Proteins of rainbow trout (Oncorhynchus mykiss) coelomic fluid at ovulation (1 to 214 of 429)

Coelomic fluid was collected by hand stripping from ovulated rainbow trout, separated from the eggs and centrifuged to remove red blood cells and debris. Fluid from several females was then pooled and analysed by label-free shotgun proteomics. This fluid bathes the eggs in the body cavity after ovulation and helps keep them viable for days.

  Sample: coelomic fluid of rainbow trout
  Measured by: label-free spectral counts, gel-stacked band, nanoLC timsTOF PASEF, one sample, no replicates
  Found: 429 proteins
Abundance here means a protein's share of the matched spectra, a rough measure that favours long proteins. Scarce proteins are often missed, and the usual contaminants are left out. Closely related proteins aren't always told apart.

  XP_036824969.1 vitellogenin isoform X1  28%
  XP_036816797.1 albumin 1  4.4%
  NP_001118024.1 transferrin-a precursor  3.5%
  XP_021417252.2 complement C3-like  3.2%
  O57523 Apolipoprotein A-I-1  1.9%
  XP_036807189.1 fibronectin isoform X2  1.7%
  XP_036824979.1 vitellogenin-like  1.7%
  XP_036825085.1 vitellogenin-like  1.6%
  XP_021455596.1 vitellogenin 3, phosvitinless  1.4%
  XP_021462359.2 complement C5  1.1%
  NP_001117869.1 alpha-1-antiproteinase-like protein precursor  1%
  XP_036840661.1 apolipoprotein B-100  0.97%
  XP_021437934.2 alpha-2-macroglobulin isoform X1  0.95%
  XP_036817801.1 alpha-2-macroglobulin isoform X1  0.86%
  XP_021476796.2 low-density lipoprotein receptor-related protein 1B isoform X1  0.84%
  XP_036805105.1 venom factor isoform X1  0.79%
  XP_036819023.1 complement C4-B isoform X1  0.73%
  NP_001118072.1 zona pellucida glycoprotein 2.3 precursor  0.69%
  XP_021464322.1 hemopexin  0.67%
  XP_036824704.1 vitellogenin isoform X2  0.62%
  XP_021442708.2 alpha-2-macroglobulin isoform X2  0.61%
  O57524 Apolipoprotein A-I-2  0.59%
  NP_001117746.1 vitelline envelope protein gamma precursor  0.57%
  NP_001117882.1 complement factor H precursor  0.56%
  XP_036831202.1 hemopexin isoform X1  0.55%
  XP_036789127.1 complement factor B  0.55%
  XP_036834690.1 ceruloplasmin  0.55%
  XP_021462652.1 prothrombin  0.55%
  XP_021460411.2 fetuin B  0.54%
  XP_021440760.2 apolipoprotein B-100  0.53%
  XP_021431988.2 angiotensinogen  0.52%
  NP_001117898.1 complement component C9 precursor  0.51%
  NP_001117851.1 plasma protease C1 inhibitor precursor  0.5%
  NP_001117709.1 sex hormone-binding globulin precursor  0.5%
  XP_021467202.2 apolipoprotein B-100  0.47%
  XP_021424380.2 inter-alpha-trypsin inhibitor heavy chain H3 isoform X1  0.45%
  XP_021462792.2 B-cadherin  0.42%
  XP_036800887.1 cathepsin D-like  0.4%
  XP_036791344.1 ectonucleotide pyrophosphatase/phosphodiesterase family member 2 isoform X1  0.39%
  XP_021423876.2 complement C3-like  0.38%
  XP_021462825.2 haptoglobin  0.38%
  XP_021413019.2 complement C3-like isoform X1  0.38%
  XP_036834975.1 complement factor H  0.38%
  XP_036834729.1 alpha-2-HS-glycoprotein 1  0.37%
  XP_021467625.1 plasminogen  0.37%
  NP_001154920.1 apolipoprotein A-II precursor  0.35%
  XP_036825013.1 vitellogenin-like  0.35%
  NP_001118093.1 complement component C6 precursor  0.32%
  XP_036842938.1 fibrinogen alpha chain  0.32%
  XP_021474954.1 fibrinogen gamma chain  0.29%
  XP_036842467.1 receptor-type tyrosine-protein phosphatase F isoform X1  0.29%
  XP_036807237.1 coagulation factor VII-like  0.29%
  XP_021432976.2 inter-alpha-trypsin inhibitor heavy chain H2  0.29%
  XP_021423791.1 beta-2-glycoprotein 1  0.29%
  XP_036791206.1 coagulation factor XIII A chain  0.27%
  XP_036821424.1 complement C4-B  0.27%
  XP_036831526.1 collagen alpha-1(XII) chain isoform X1  0.26%
  XP_036828955.1 alpha-2-macroglobulin-like isoform X1  0.26%
  XP_021416129.2 antithrombin-III  0.26%
  XP_021466163.2 inter-alpha-trypsin inhibitor heavy chain H4 isoform X1  0.25%
  NP_001117745.1 vitelline envelope protein alpha precursor  0.25%
  XP_036818950.1 apolipoprotein E isoform X1  0.25%
  XP_021461177.2 very low-density lipoprotein receptor isoform X1  0.25%
  XP_036842939.1 fibrinogen beta chain  0.24%
  NP_001117661.1 matrix metalloproteinase-2 precursor  0.24%
  XP_021454929.2 kininogen-1  0.24%
  NP_001117863.1 plasminogen precursor  0.24%
  XP_021445884.2 complement factor b, like isoform X2  0.23%
  XP_036829562.1 complement factor I isoform X1  0.23%
  XP_021425157.1 carboxylesterase 3 isoform X1  0.23%
  NP_001117673.1 complement factor B/C2-B precursor  0.23%
  XP_021451128.2 complement C3-like  0.23%
  XP_021448172.1 cytosolic non-specific dipeptidase  0.23%
  XP_021449477.1 fucolectin-1  0.22%
  NP_001117707.1 actin beta  0.22%
  NP_001118145.1 sex hormone-binding globulin beta form precursor  0.22%
  XP_021449350.1 complement factor D  0.22%
  XP_036822125.1 complement factor H isoform X1  0.21%
  XP_036823095.1 versican b isoform X1  0.2%
  NP_001118183.1 cathepsin D precursor  0.2%
  XP_021480106.2 uncharacterized protein LOC110537948  0.2%
  XP_036790968.1 lipocalin  0.2%
  XP_021469459.2 complement C3-like  0.2%
  XP_021468321.1 vitamin K-dependent protein C  0.2%
  XP_036838521.1 uncharacterized protein LOC110527330  0.2%
  XP_036812373.1 rhamnose binding lectin STL1 isoform X1  0.19%
  XP_036817293.1 alpha-2-macroglobulin-like isoform X1  0.19%
  XP_021421680.1 protein disulfide-isomerase A3  0.19%
  XP_036845995.1 pigment epithelium-derived factor isoform X1  0.18%
  XP_021461640.1 hyaluronan-binding protein 2  0.18%
  NP_001117737.1 precerebellin-like protein precursor  0.18%
  XP_036803742.1 filamin-A isoform X1  0.17%
  XP_021434992.2 follistatin-related protein 1  0.17%
  XP_036833573.1 protein AMBP  0.17%
  XP_036840056.1 phospholipid transfer protein  0.17%
  XP_021421963.1 sushi, von Willebrand factor type A, EGF and pentraxin domain-containing protein 1  0.17%
  XP_021476736.2 alpha-1-antitrypsin isoform X2  0.16%
  XP_021436350.2 uncharacterized protein si:ch1073-126c3.2  0.16%
  XP_021420054.1 retinol-binding protein 2 isoform X1  0.16%
  XP_036806479.1 inter-alpha-trypsin inhibitor heavy chain H3  0.16%
  XP_021477058.2 extracellular matrix protein 1  0.16%
  XP_036813876.1 zona pellucida glycoprotein d isoform X1  0.16%
  NP_001117879.1 complement component 7a precursor  0.16%
  XP_021446601.1 endoplasmic reticulum chaperone BiP  0.16%
  XP_021440586.2 protein Z-dependent protease inhibitor  0.16%
  XP_036825001.1 vitellogenin-like isoform X2  0.15%
  XP_036844630.1 neural cell adhesion molecule L1 isoform X1  0.14%
  NP_001117856.1 prothrombin precursor  0.14%
  XP_036803603.1 matrix metalloproteinase-9  0.14%
  c8b Complement component C8 beta chain  0.14%
  XP_036824806.1 fibulin-1 isoform X1  0.14%
  XP_036791141.1 integrin beta-1-like  0.13%
  XP_021453260.1 plastin-2  0.13%
  XP_021445619.2 alpha-2-HS-glycoprotein 2  0.13%
  XP_021459112.1 antithrombin-III isoform X1  0.13%
  XP_021432623.1 lumican  0.13%
  XP_036796537.1 beta-2-glycoprotein 1  0.13%
  XP_021472305.1 45 kDa calcium-binding protein  0.12%
  XP_021434373.2 collagen alpha-3(VI) chain isoform X1  0.12%
  XP_036797733.1 galectin-3-binding protein A  0.12%
  XP_021439096.2 neutral alpha-glucosidase AB isoform X3  0.12%
  XP_021475868.1 complement C1q-like protein 4  0.12%
  NP_001185743.1 serine (or cysteine) peptidase inhibitor, clade F, member 2 precursor  0.12%
  XP_036845211.1 complement C1 inhibitor isoform X1  0.12%
  XP_021447240.1 apolipoprotein A-I  0.12%
  XP_036801992.1 integrin beta-4 isoform X1  0.11%
  NP_001158580.1 heme-binding protein 2 precursor  0.11%
  XP_021477306.1 transcobalamin-2  0.11%
  XP_036803906.1 cartilage acidic protein 1 isoform X1  0.11%
  XP_021412922.2 beta-2-glycoprotein 1  0.1%
  XP_036797344.1 uncharacterized protein LOC110485215 isoform X1  0.1%
  NP_001153958.1 decorin precursor  0.1%
  NP_001153952.1 mannan-binding lectin H2 precursor  0.1%
  leg1 Protein LEG1 homolog  0.1%
  XP_036797181.1 complement C1r subcomponent  0.1%
  XP_036817201.1 complement C4  0.1%
  XP_021455128.2 proteoglycan 4 isoform X2  0.1%
  XP_021413529.2 insulin-like growth factor-binding protein complex acid labile subunit  0.1%
  XP_036791205.1 coagulation factor XIII A chain-like  0.1%
  XP_021469499.1 catechol O-methyltransferase domain-containing protein 1  0.1%
  NP_001233271.1 complement factor B/C2 precursor  0.1%
  XP_021467878.1 serpin peptidase inhibitor, clade A (alpha-1 antiproteinase, antitrypsin), member 10a  0.1%
  XP_021427718.1 ectonucleotide pyrophosphatase/phosphodiesterase family member 2  0.1%
  hbb4 Hemoglobin subunit beta-4  0.1%
  XP_021454889.2 sulfhydryl oxidase 1 isoform X1  0.094%
  XP_036819933.1 lactadherin isoform X1  0.094%
  XP_036817870.1 alpha-2-macroglobulin-like isoform X1  0.094%
  XP_021467480.1 protein LEG1 homolog  0.094%
  XP_021419110.1 calumenin-A isoform X2  0.089%
  XP_036814596.1 coagulation factor V  0.089%
  XP_036817946.1 latexin isoform X1  0.089%
  XP_036815347.1 fibronectin  0.089%
  NP_001154027.1 hemoglobin subunit beta-1  0.089%
  XP_021427496.2 semaphorin-3ab  0.089%
  XP_021480069.1 apolipoprotein Eb  0.089%
  NP_001233280.1 serine (or cysteine) peptidase inhibitor, clade F, member 2b  0.084%
  NP_001117855.1 chitinase precursor  0.084%
  XP_036834644.1 complement factor H isoform X1  0.084%
  XP_036814295.1 beta-enolase isoform X1  0.084%
  XP_036804128.1 hepatocyte growth factor-like protein  0.084%
  XP_021445180.2 tenascin-R isoform X1  0.084%
  XP_021441697.2 haptoglobin isoform X1  0.084%
  XP_021464347.1 cathepsin K  0.084%
  XP_036805641.1 nidogen-1  0.079%
  XP_021479504.2 hypoxia up-regulated protein 1  0.079%
  XP_036832610.1 lysozyme C II-like  0.079%
  XP_036801010.1 uncharacterized protein LOC110511775 isoform X1  0.079%
  XP_021428326.2 tissue factor pathway inhibitor 2  0.079%
  NP_001181938.1 94 kD glucose-regulated protein precursor  0.079%
  XP_036829670.1 alpha-2-macroglobulin-like isoform X1  0.079%
  XP_036842666.1 collagen alpha-1(VI) chain  0.079%
  XP_021474831.2 ecto-ADP-ribosyltransferase 4 isoform X1  0.079%
  XP_021419817.2 fish-egg lectin  0.079%
  XP_036811803.1 zona pellucida sperm-binding protein 4-like  0.079%
  XP_021449847.2 type-4 ice-structuring protein LS-12  0.079%
  NP_001118028.1  0.079%
  XP_021461878.2 thrombospondin-4-B  0.073%
  XP_021417220.2 complement C3-like  0.073%
  XP_036834653.1 complement factor H  0.073%
  XP_021421009.2 C-reactive protein  0.073%
  NP_001153960.1 follistatin-A precursor  0.073%
  XP_036812626.1 microfibril-associated glycoprotein 4-like isoform X1  0.073%
  NP_001117858.1 protein AMBP precursor  0.073%
  hsc71 Heat shock cognate 70 kDa protein  0.073%
  XP_021416075.1 zona pellucida sperm-binding protein 4  0.073%
  XP_021462340.1 heparin cofactor 2  0.073%
  XP_021444018.2 thymus-specific serine protease  0.073%
  XP_021471979.2 complement receptor type 2  0.073%
  NP_001118096.1 complement component C8 alpha chain precursor  0.073%
  XP_021437654.2 complement C1s subcomponent  0.068%
  XP_021417729.2 triosephosphate isomerase B  0.068%
  XP_021453338.2 apolipoprotein A-I  0.068%
  XP_021477515.1 putative aminopeptidase W07G4.4 isoform X1  0.068%
  XP_036799331.1 transforming growth factor-beta-induced protein ig-h3 isoform X1  0.068%
  NP_001117649.1 collagen 1a1 precursor  0.068%
  XP_021447822.1 intelectin-like  0.068%
  XP_036800586.1 inter-alpha-trypsin inhibitor heavy chain H2  0.068%
  XP_036840618.1 complement C1q-like protein 2 isoform X1  0.063%
  XP_021474046.1 moesin a isoform X1  0.063%
  NP_001117980.1 tissue inhibitor of metalloproteinase 2 precursor  0.063%
  XP_021473832.1 alpha-2-antiplasmin  0.063%
  XP_036822046.1 macrophage mannose receptor 1  0.063%
  XP_036845800.1 hypoxia up-regulated protein 1 isoform X1  0.063%
  XP_036819754.1 secretogranin-3 isoform X1  0.063%
  XP_021428358.2 otolith matrix protein OMM-64-like isoform X6  0.063%
  XP_021448846.2 lithostathine-1-like isoform X1  0.058%
  XP_021480534.2 complement C1q-like protein 2  0.058%
  XP_036814249.1 fibrinogen alpha chain isoform X1  0.058%
  XP_021421491.2 polypeptide N-acetylgalactosaminyltransferase 6  0.058%
  XP_021469604.1 elongation factor 2  0.058%
  XP_021441232.1 glutathione peroxidase 4a isoform X1  0.058%
  XP_021424313.2 WD repeat-containing protein 1  0.058%
  XP_036808079.1 UDP-glucose:glycoprotein glucosyltransferase 1 isoform X1  0.058%
  XP_036817787.1 alpha-actinin-4 isoform X1  0.058%

Vitellogenin dominates, followed by albumin, transferrin-a, complement C3 and apolipoprotein A-I. Egg envelope proteins are also present, including zona pellucida glycoprotein 2.3 and vitelline envelope protein gamma, so part of the content reflects contact with the eggs. Complement factors and protease inhibitors are well represented, in line with the fluid's protective role.